== Protein abundance in untreated human A375 melanoma cells (rows 1–437 of 5247) ==

A375 is a widely used human melanoma cell line grown in culture. These cells were metabolically labelled with SILAC amino acids and left untreated as the reference population in a study of DGAT1, the enzyme that carries out the final step of triacylglyceride synthesis and supports lipid droplet formation. Whole-cell lysates were separated by gel and analysed by LC-MS/MS.

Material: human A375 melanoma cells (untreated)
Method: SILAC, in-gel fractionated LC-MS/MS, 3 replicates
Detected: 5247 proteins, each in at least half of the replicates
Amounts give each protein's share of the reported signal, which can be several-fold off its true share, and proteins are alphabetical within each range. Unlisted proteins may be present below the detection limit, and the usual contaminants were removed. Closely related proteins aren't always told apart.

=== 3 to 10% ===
Vimentin (VIM)

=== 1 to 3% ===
Actin, cytoplasmic 2 (ACTG1)
Elongation factor 1-alpha 1 (EEF1A1/EEF1A1P5)
Alpha-enolase (ENO1)
Glyceraldehyde-3-phosphate dehydrogenase (GAPDH)
Heat shock protein HSP 90-beta (HSP90AB1)
Heat shock cognate 71 kDa protein (HSPA8)
Pyruvate kinase PKM (PKM)
Tubulin alpha-1B chain (TUBA1B)

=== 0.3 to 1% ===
Alpha-actinin-4 (ACTN4)
Fructose-bisphosphate aldolase A (ALDOA)
Annexin A1 (ANXA1)
ATP synthase F(1) complex subunit alpha, mitochondrial (ATP5F1A)
ATP synthase F(1) complex subunit beta, mitochondrial (ATP5F1B)
Elongation factor 2 (EEF2)
Eukaryotic initiation factor 4A-I (EIF4A1)
Fatty acid synthase (FASN)
Filamin A (FLNA)
Heat shock protein HSP 90-alpha (HSP90AA1)
Endoplasmin (HSP90B1)
Endoplasmic reticulum chaperone BiP (HSPA5)
Stress-70 protein, mitochondrial (HSPA9)
60 kDa heat shock protein, mitochondrial (HSPD1)
L-lactate dehydrogenase A chain (LDHA)
L-lactate dehydrogenase B chain (LDHB)
Prelamin-A/C (LMNA)
Nucleolin (NCL)
Nestin (NES)
Nucleoside diphosphate kinase B (NME2)
Nucleophosmin (NPM1)
Protein disulfide-isomerase (P4HB)
Protein disulfide-isomerase A3 (PDIA3)
Profilin-1 (PFN1)
Phosphoglycerate kinase 1 (PGK1)
Plectin (PLEC)
Peptidyl-prolyl cis-trans isomerase A (PPIA)
Peptidyl-prolyl cis-trans isomerase B (PPIB)
Peroxiredoxin-1 (PRDX1)
Peroxiredoxin-6 (PRDX6)
Glycogen phosphorylase, brain form (PYGB)
Large ribosomal subunit protein eL6 (RPL6)
Large ribosomal subunit protein uL30 (RPL7)
Ubiquitin-ribosomal protein eS31 fusion protein (RPS27A)
Transketolase (TKT)
Triosephosphate isomerase (TPI1)
Tubulin beta chain (TUBB)
Tubulin beta-4B chain (TUBB4B)
14-3-3 protein epsilon (YWHAE)
14-3-3 protein zeta/delta (YWHAZ)

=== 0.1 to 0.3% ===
ATP-citrate synthase (ACLY)
Actin, alpha cardiac muscle 1 (ACTC1/ACTA1)
Adenosylhomocysteinase (AHCY)
Neuroblast differentiation-associated protein AHNAK (AHNAK)
Retinaldehyde dehydrogenase 3 (ALDH1A3)
Annexin A2 (ANXA2/ANXA2P2)
Annexin A5 (ANXA5)
ADP-ribosylation factor 1 (ARF1)
Sodium/potassium-transporting ATPase subunit alpha-1 (ATP1A1)
Complement component 1 Q subcomponent-binding protein, mitochondrial (C1QBP)
Calcyclin-binding protein (CACYBP)
Calmodulin (CALM2)
Calreticulin (CALR)
Calnexin (CANX)
T-complex protein 1 subunit beta (CCT2)
T-complex protein 1 subunit gamma (CCT3)
T-complex protein 1 subunit delta (CCT4)
T-complex protein 1 subunit epsilon (CCT5)
T-complex protein 1 subunit zeta (CCT6A)
T-complex protein 1 subunit eta (CCT7)
T-complex protein 1 subunit theta (CCT8)
Cofilin-1 (CFL1)
Chloride intracellular channel protein 1 (CLIC1)
Clathrin heavy chain 1 (CLTC)
Citrate synthase, mitochondrial (CS)
Probable ATP-dependent RNA helicase DDX5 (DDX5)
Dihydropyrimidinase-related protein 2 (DPYSL2)
Cytoplasmic dynein 1 heavy chain 1 (DYNC1H1)
Elongation factor 1-delta (EEF1D)
Elongation factor 1-gamma (EEF1G)
Eukaryotic translation initiation factor 5A-1 (EIF5A/EIF5AL1)
Bifunctional glutamate/proline--tRNA ligase (EPRS1)
Fascin (FSCN1)
Glucose-6-phosphate 1-dehydrogenase (G6PD)
Neutral alpha-glucosidase AB (GANAB)
Glycine--tRNA ligase (GARS1)
Rab GDP dissociation inhibitor beta (GDI2)
Glucose-6-phosphate isomerase (GPI)
Gelsolin (GSN)
Glutathione S-transferase P (GSTP1)
Histone H1.2 (H1-2)
High mobility group protein B1 (HMGB1)
Heterogeneous nuclear ribonucleoprotein A1 (HNRNPA1/HNRNPA1L2)
Heterogeneous nuclear ribonucleoproteins A2/B1 (HNRNPA2B1)
Heterogeneous nuclear ribonucleoprotein H (HNRNPH1)
Heterogeneous nuclear ribonucleoprotein K (HNRNPK)
Heterogeneous nuclear ribonucleoprotein M (HNRNPM)
Heterogeneous nuclear ribonucleoprotein U (HNRNPU)
Heat shock 70 kDa protein 1B (HSPA1B/HSPA1A)
Heat shock 70 kDa protein 4 (HSPA4)
Heat shock protein beta-1 (HSPB1)
10 kDa heat shock protein, mitochondrial (HSPE1)
Heat shock protein 105 kDa (HSPH1)
Hypoxia up-regulated protein 1 (HYOU1)
Interleukin enhancer-binding factor 3 (ILF3)
Inosine-5'-monophosphate dehydrogenase 2 (IMPDH2)
Ras GTPase-activating-like protein IQGAP1 (IQGAP1)
Importin subunit beta-1 (KPNB1)
Galectin-1 (LGALS1)
Leucine-rich PPR motif-containing protein, mitochondrial (LRPPRC)
Melanoma-associated antigen 4 (MAGEA4)
Malate dehydrogenase, cytoplasmic (MDH1)
Malate dehydrogenase, mitochondrial (MDH2)
Moesin (MSN)
Myosin-10 (MYH10)
Myosin-9 (MYH9)
Proliferation-associated protein 2G4 (PA2G4)
Polyadenylate-binding protein 1 (PABPC1/PABPC3)
Parkinson disease protein 7 (PARK7)
Protein disulfide-isomerase A4 (PDIA4)
Protein disulfide-isomerase A6 (PDIA6)
Phosphoglycerate mutase 1 (PGAM1)
Prohibitin 1 (PHB1)
Prohibitin-2 (PHB2)
D-3-phosphoglycerate dehydrogenase (PHGDH)
Peroxiredoxin-2 (PRDX2)
Glucosidase 2 subunit beta (PRKCSH)
DNA-dependent protein kinase catalytic subunit (PRKDC)
Small ribosomal subunit protein RACK1 (RACK1)
GTP-binding nuclear protein Ran (RAN)
Arginine--tRNA ligase, cytoplasmic (RARS1)
Large ribosomal subunit protein uL16 (RPL10)
Large ribosomal subunit protein uL1 (RPL10A)
Large ribosomal subunit protein uL5 (RPL11)
Large ribosomal subunit protein eL13 (RPL13)
Large ribosomal subunit protein uL13 (RPL13A)
Large ribosomal subunit protein eL14 (RPL14)
Large ribosomal subunit protein eL18 (RPL18)
Large ribosomal subunit protein uL23 (RPL23A)
Ribosomal protein uL24-like (RPL26L1)
Large ribosomal subunit protein eL27 (RPL27)
Large ribosomal subunit protein uL3 (RPL3)
Large ribosomal subunit protein eL31 (RPL31)
Large ribosomal subunit protein uL29 (RPL35)
Large ribosomal subunit protein uL4 (RPL4)
Large ribosomal subunit protein uL18 (RPL5)
Large ribosomal subunit protein eL8 (RPL7A)
Large ribosomal subunit protein uL2 (RPL8)
Large ribosomal subunit protein uL6 (RPL9)
Large ribosomal subunit protein uL10 (RPLP0)
Dolichyl-diphosphooligosaccharide--protein glycosyltransferase subunit 1 (RPN1)
Small ribosomal subunit protein uS17 (RPS11)
Small ribosomal subunit protein uS15 (RPS13)
Small ribosomal subunit protein uS11 (RPS14)
Small ribosomal subunit protein uS8 (RPS15A)
Small ribosomal subunit protein uS9 (RPS16)
Small ribosomal subunit protein uS13 (RPS18)
Small ribosomal subunit protein eS19 (RPS19)
Small ribosomal subunit protein uS5 (RPS2)
Small ribosomal subunit protein eS25 (RPS25)
Small ribosomal subunit protein uS3 (RPS3)
Small ribosomal subunit protein eS1 (RPS3A)
Small ribosomal subunit protein eS4, X isoform (RPS4X)
Small ribosomal subunit protein eS6 (RPS6)
Small ribosomal subunit protein eS7 (RPS7)
Small ribosomal subunit protein eS8 (RPS8)
Small ribosomal subunit protein uS4 (RPS9)
Small ribosomal subunit protein uS2 (RPSA)
Protein S100-A1 (S100A1)
Protein S100-A6 (S100A6)
Splicing factor, proline- and glutamine-rich (SFPQ)
ADP/ATP translocase 2 (SLC25A5)
Amino acid transporter heavy chain SLC3A2 (SLC3A2)
Staphylococcal nuclease domain-containing protein 1 (SND1)
Spectrin alpha chain, non-erythrocytic 1 (SPTAN1)
Spectrin beta chain, non-erythrocytic 1 (SPTBN1)
Stress-induced-phosphoprotein 1 (STIP1)
Transgelin-2 (TAGLN2)
Transaldolase (TALDO1)
T-complex protein 1 subunit alpha (TCP1)
Transferrin receptor protein 1 (TFRC)
Tropomyosin alpha-3 chain (TPM3)
Elongation factor Tu, mitochondrial (TUFM)
Ubiquitin-like modifier-activating enzyme 1 (UBA1)
Transitional endoplasmic reticulum ATPase (VCP)
Non-selective voltage-gated ion channel VDAC1 (VDAC1)
Non-selective voltage-gated ion channel VDAC2 (VDAC2)
X-ray repair cross-complementing protein 5 (XRCC5)
X-ray repair cross-complementing protein 6 (XRCC6)
Y-box-binding protein 1 (YBX1)
14-3-3 protein beta/alpha (YWHAB)
14-3-3 protein gamma (YWHAG)

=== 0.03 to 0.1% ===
Alanine--tRNA ligase, cytoplasmic (AARS1)
Very long-chain specific acyl-CoA dehydrogenase, mitochondrial (ACADVL)
Fatty acid CoA ligase Acsl3 (ACSL3)
Alpha-actinin-1 (ACTN1)
Aldo-keto reductase family 1 member B1 (AKR1B1)
Acidic leucine-rich nuclear phosphoprotein 32 family member A (ANP32A)
Adipocyte plasma membrane-associated protein (APMAP)
Adenine phosphoribosyltransferase (APRT)
Rho GDP-dissociation inhibitor 1 (ARHGDIA)
Actin-related protein 2/3 complex subunit 2 (ARPC2)
Asparagine synthetase [glutamine-hydrolyzing] (ASNS)
Bifunctional purine biosynthesis protein ATIC (ATIC)
Sodium/potassium-transporting ATPase subunit beta-3 (ATP1B3)
Sarcoplasmic/endoplasmic reticulum calcium ATPase 2 (ATP2A2)
ATP synthase F(1) complex subunit gamma, mitochondrial (ATP5F1C)
ATP synthase peripheral stalk subunit b, mitochondrial (ATP5PB)
ATP synthase peripheral stalk subunit OSCP, mitochondrial (ATP5PO)
ATP synthase mitochondrial F1 complex assembly factor 1 (ATPAF1)
B-cell receptor-associated protein 31 (BCAP31)
eIF5-mimic protein 1 (BZW2)
Multifunctional protein CAD (CAD)
Calumenin (CALU)
Cullin-associated NEDD8-dissociated protein 1 (CAND1)
Adenylyl cyclase-associated protein 1 (CAP1)
F-actin-capping protein subunit beta (CAPZB)
CD44 antigen (CD44)
Cytoskeleton-associated protein 4 (CKAP4)
Chloride intracellular channel protein 4 (CLIC4)
2',3'-cyclic-nucleotide 3'-phosphodiesterase (CNP)
Protein canopy homolog 2 (CNPY2)
Coatomer subunit alpha (COPA)
Coatomer subunit beta (COPB1)
Coatomer subunit beta' (COPB2)
Coactosin-like protein (COTL1)
Exportin-2 (CSE1L)
Chondroitin sulfate proteoglycan 4 (CSPG4)
Cathepsin D (CTSD)
NADH-cytochrome b5 reductase 3 (CYB5R3)
Cytochrome c (CYCS)
Aspartate--tRNA ligase, cytoplasmic (DARS1)
Dolichyl-diphosphooligosaccharide--protein glycosyltransferase 48 kDa subunit (DDOST)
ATP-dependent RNA helicase DDX1 (DDX1)
Probable ATP-dependent RNA helicase DDX17 (DDX17)
Spliceosome RNA helicase DDX39B (DDX39B)
ATP-dependent RNA helicase DDX3X (DDX3X/DDX3Y)
ATP-dependent RNA helicase DHX15 (DHX15)
ATP-dependent RNA helicase A (DHX9)
Elongation factor 1-beta (EEF1B2)
Eukaryotic translation initiation factor 2 subunit 1 (EIF2S1)
Eukaryotic translation initiation factor 2 subunit 3 (EIF2S3/EIF2S3B)
Eukaryotic translation initiation factor 3 subunit A (EIF3A)
Eukaryotic translation initiation factor 3 subunit B (EIF3B)
Eukaryotic translation initiation factor 3 subunit C (EIF3C/EIF3CL)
Eukaryotic translation initiation factor 3 subunit E (EIF3E)
Eukaryotic translation initiation factor 3 subunit I (EIF3I)
Eukaryotic translation initiation factor 3 subunit L (EIF3L)
Eukaryotic initiation factor 4A-III (EIF4A3)
Eukaryotic translation initiation factor 4 gamma 1 (EIF4G1)
Eukaryotic translation initiation factor 4H (EIF4H)
Electron transfer flavoprotein subunit alpha, mitochondrial (ETFA)
Electron transfer flavoprotein subunit beta (ETFB)
Fatty acid-binding protein 5 (FABP5)
Fumarate hydratase, mitochondrial (FH)
Peptidyl-prolyl cis-trans isomerase FKBP4 (FKBP4)
Filamin-B (FLNB)
Far upstream element-binding protein 1 (FUBP1)
RNA-binding protein FUS (FUS)
Ras GTPase-activating protein-binding protein 1 (G3BP1)
Stalled ribosome sensor GCN1 (GCN1)
Glutamine--fructose-6-phosphate aminotransferase [isomerizing] 1 (GFPT1)
Glutaredoxin-3 (GLRX3)
Glutamate dehydrogenase 1, mitochondrial (GLUD1/GLUD2)
GMP synthase [glutamine-hydrolyzing] (GMPS)
Aspartate aminotransferase, cytoplasmic (GOT1)
Aspartate aminotransferase, mitochondrial (GOT2)
Glutathione S-transferase omega-1 (GSTO1)
Histone H2A type 1-J (H2AC14/H2AC12/H2AJ/…)
Histone H2B type 1-L (H2BC13/H2BC14/H2BC15/…)
Trifunctional enzyme subunit alpha, mitochondrial (HADHA)
Trifunctional enzyme subunit beta, mitochondrial (HADHB)
Histidine--tRNA ligase, cytoplasmic (HARS1)
Hepatoma-derived growth factor (HDGF)
Vigilin (HDLBP)
Hexokinase-1 (HK1)
Heterogeneous nuclear ribonucleoprotein A0 (HNRNPA0)
Heterogeneous nuclear ribonucleoprotein A3 (HNRNPA3)
Heterogeneous nuclear ribonucleoprotein A/B (HNRNPAB)
Heterogeneous nuclear ribonucleoproteins C1/C2 (HNRNPC/HNRNPCL2)
Heterogeneous nuclear ribonucleoprotein F (HNRNPF)
Heterogeneous nuclear ribonucleoprotein L (HNRNPL)
3-hydroxyacyl-CoA dehydrogenase type-2 (HSD17B10)
Putative heat shock protein HSP 90-beta 2 (HSP90AB2P)
Isoleucine--tRNA ligase, cytoplasmic (IARS1)
Isocitrate dehydrogenase [NADP] cytoplasmic (IDH1)
Gamma-interferon-inducible protein 16 (IFI16)
Interleukin enhancer-binding factor 2 (ILF2)
MICOS complex subunit MIC60 (IMMT)
Importin-5 (IPO5)
Lysine--tRNA ligase (KARS1)
Far upstream element-binding protein 2 (KHSRP)
Kinesin-1 heavy chain (KIF5B)
Leucine--tRNA ligase, cytoplasmic (LARS1)
Protein ERGIC-53 (LMAN1)
Lamin-B1 (LMNB1)
Lon protease homolog, mitochondrial (LONP1)
Leucine-rich repeat-containing protein 59 (LRRC59)
Microtubule-associated protein 1B (MAP1B)
Microtubule-associated protein RP/EB family member 1 (MAPRE1)
Methionine--tRNA ligase, cytoplasmic (MARS1)
S-adenosylmethionine synthase isoform type-2 (MAT2A)
Matrin-3 (MATR3)
C-1-tetrahydrofolate synthase, cytoplasmic (MTHFD1)
Myosin regulatory light chain 12A (MYL12A/MYL12B/MYL9)
Myosin light polypeptide 6 (MYL6)
Nascent polypeptide-associated complex subunit alpha (NACA)
Nicotinamide phosphoribosyltransferase (NAMPT)
Nucleosome assembly protein 1-like 1 (NAP1L1)
Nucleosome assembly protein 1-like 4 (NAP1L4)
Asparagine--tRNA ligase, cytoplasmic (NARS1)
Non-POU domain-containing octamer-binding protein (NONO)
NAD(P)H dehydrogenase [quinone] 1 (NQO1)
Nuclear migration protein nudC (NUDC)
Bifunctional phosphoribosylaminoimidazole carboxylase/phosphoribosylaminoimidazole succinocarboxamide synthetase (PAICS)
Poly [ADP-ribose] polymerase 1 (PARP1)
Poly(rC)-binding protein 1 (PCBP1)
Poly(rC)-binding protein 2 (PCBP2)
Protein-L-isoaspartate(D-aspartate) O-methyltransferase (PCMT1)
Proliferating cell nuclear antigen (PCNA)
Programmed cell death 6-interacting protein (PDCD6IP)
Pyruvate dehydrogenase E1 component subunit beta, mitochondrial (PDHB)
Phosphatidylethanolamine-binding protein 1 (PEBP1)
ATP-dependent 6-phosphofructokinase, muscle type (PFKM)
ATP-dependent 6-phosphofructokinase, platelet type (PFKP)
6-phosphogluconate dehydrogenase, decarboxylating (PGD)
Multifunctional procollagen lysine hydroxylase and glycosyltransferase LH3 (PLOD3)
Inorganic pyrophosphatase (PPA1)
Serine/threonine-protein phosphatase 2A 65 kDa regulatory subunit A alpha isoform (PPP2R1A)
Thioredoxin-dependent peroxide reductase, mitochondrial (PRDX3)
Peroxiredoxin-5, mitochondrial (PRDX5)
Protein arginine N-methyltransferase 1 (PRMT1)
Pre-mRNA-processing-splicing factor 8 (PRPF8)
Phosphoserine aminotransferase (PSAT1)
Proteasome subunit alpha type-1 (PSMA1)
Proteasome subunit alpha type-2 (PSMA2)
Proteasome subunit alpha type-3 (PSMA3)
Proteasome subunit alpha type-4 (PSMA4)
Proteasome subunit alpha type-5 (PSMA5)
Proteasome subunit alpha type-6 (PSMA6)
Proteasome subunit alpha type-7 (PSMA7)
Proteasome subunit beta type-1 (PSMB1)
Proteasome subunit beta type-2 (PSMB2)
Proteasome subunit beta type-5 (PSMB5)
26S proteasome regulatory subunit 4 (PSMC1)
26S proteasome regulatory subunit 7 (PSMC2)
26S proteasome regulatory subunit 6B (PSMC4)
26S proteasome non-ATPase regulatory subunit 11 (PSMD11)
26S proteasome non-ATPase regulatory subunit 12 (PSMD12)
26S proteasome non-ATPase regulatory subunit 13 (PSMD13)
26S proteasome non-ATPase regulatory subunit 2 (PSMD2)
26S proteasome non-ATPase regulatory subunit 3 (PSMD3)
26S proteasome non-ATPase regulatory subunit 6 (PSMD6)
Polypyrimidine tract-binding protein 1 (PTBP1)
Glutamine--tRNA ligase (QARS1)
Ras-related protein Rab-11B (RAB11B)
Ras-related protein Rab-1A (RAB1A)
Ras-related protein Rab-6A (RAB6A)
Ras-related protein Rab-7a (RAB7A)
Ran-specific GTPase-activating protein (RANBP1)
Histone-binding protein RBBP4 (RBBP4)
Large ribosomal subunit protein uL11 (RPL12)
Large ribosomal subunit protein eL15 (RPL15)
Large ribosomal subunit protein uL22 (RPL17)
Large ribosomal subunit protein eL19 (RPL19)
Large ribosomal subunit protein eL21 (RPL21)
Large ribosomal subunit protein eL22 (RPL22)
Large ribosomal subunit protein uL14 (RPL23)
Large ribosomal subunit protein eL24 (RPL24)
Large ribosomal subunit protein uL15 (RPL27A)
Large ribosomal subunit protein eL28 (RPL28)
Large ribosomal subunit protein eL30 (RPL30)
Large ribosomal subunit protein eL34 (RPL34)
Large ribosomal subunit protein eL33 (RPL35A)
Large ribosomal subunit protein P1 (RPLP1)
Large ribosomal subunit protein P2 (RPLP2)
Dolichyl-diphosphooligosaccharide--protein glycosyltransferase subunit 2 (RPN2)
Small ribosomal subunit protein eS10 (RPS10-NUDT3)
Small ribosomal subunit protein eS12 (RPS12)
Small ribosomal subunit protein uS19 (RPS15)
Small ribosomal subunit protein eS17 (RPS17)
Small ribosomal subunit protein uS10 (RPS20)
Small ribosomal subunit protein uS12 (RPS23)
Small ribosomal subunit protein eS24 (RPS24)
Small ribosomal subunit protein eS26 (RPS26/RPS26P11)
Small ribosomal subunit protein eS28 (RPS28)
Small ribosomal subunit protein uS7 (RPS5)
Ribosome-binding protein 1 (RRBP1)
RNA-splicing ligase RtcB homolog (RTCB)
Reticulon-4 (RTN4)
RuvB-like 1 (RUVBL1)
RuvB-like 2 (RUVBL2)
SERPINE1 mRNA-binding protein 1 (SERBP1)
Glia-derived nexin (SERPINE2)
Protein SET (SET)
Splicing factor 3B subunit 1 (SF3B1)
Splicing factor 3B subunit 3 (SF3B3)
Serine hydroxymethyltransferase, mitochondrial (SHMT2)
Solute carrier family 25 member 3 (SLC25A3)
U5 small nuclear ribonucleoprotein 200 kDa helicase (SNRNP200)
U1 small nuclear ribonucleoprotein A (SNRPA)
Small nuclear ribonucleoprotein Sm D2 (SNRPD2)
Small nuclear ribonucleoprotein Sm D3 (SNRPD3)
Small nuclear ribonucleoprotein E (SNRPE)
Sorting nexin-1 (SNX1)
Sorbitol dehydrogenase (SORD)
Signal recognition particle 14 kDa protein (SRP14)
Serine/arginine-rich splicing factor 1 (SRSF1)
Serine/arginine-rich splicing factor 3 (SRSF3)
Serine/arginine-rich splicing factor 6 (SRSF6)
Lupus La protein (SSB)
Single-stranded DNA-binding protein, mitochondrial (SSBP1)
Hsc70-interacting protein (ST13/ST13P4/ST13P5)
Serine-threonine kinase receptor-associated protein (STRAP)
Activated RNA polymerase II transcriptional coactivator p15 (SUB1)
Heterogeneous nuclear ribonucleoprotein Q (SYNCRIP)
Threonine--tRNA ligase 1, cytoplasmic (TARS1)
Tubulin-specific chaperone A (TBCA)
Talin-1 (TLN1)
DNA topoisomerase 1 (TOP1)
Tropomyosin alpha-4 chain (TPM4)
Nucleoprotein TPR (TPR)
Translationally-controlled tumor protein (TPT1)
Heat shock protein 75 kDa, mitochondrial (TRAP1)
Transcription intermediary factor 1-beta (TRIM28)
Tubulin beta-3 chain (TUBB3)
Thioredoxin (TXN)
Thioredoxin domain-containing protein 5 (TXNDC5)
Ubiquitin-conjugating enzyme E2 N (UBE2N/UBE2NL)
UTP--glucose-1-phosphate uridylyltransferase (UGP2)
Valine--tRNA ligase (VARS1)
Synaptic vesicle membrane protein VAT-1 homolog (VAT1)
Vinculin (VCL)
Tryptophan--tRNA ligase, cytoplasmic (WARS1)
WD repeat-containing protein 1 (WDR1)
Exportin-1 (XPO1)
Tyrosine--tRNA ligase, cytoplasmic (YARS1)
14-3-3 protein theta (YWHAQ)

The most abundant proteins are cytoskeletal components, glycolytic enzymes and chaperones, led by vimentin, GAPDH, cytoplasmic actin and HSP90-beta, which is typical of a mesenchymal-like cultured cell. Nestin and fatty acid synthase also rank high.